CL 18:1_18:2_18:2_20:2

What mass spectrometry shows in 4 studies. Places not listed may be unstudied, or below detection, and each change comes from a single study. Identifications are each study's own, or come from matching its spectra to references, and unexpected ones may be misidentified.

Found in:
kidney (Mus musculus) — 1 study
liver (Mus musculus) — 1 study
cerebrum (Mus musculus) — 1 study
spinal cord (Mus musculus) — 1 study

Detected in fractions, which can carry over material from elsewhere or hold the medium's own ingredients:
frontal cortex, extracellular vesicles (Homo sapiens) — 1 study
skeletal muscle, mitochondria (Mus musculus) — 1 study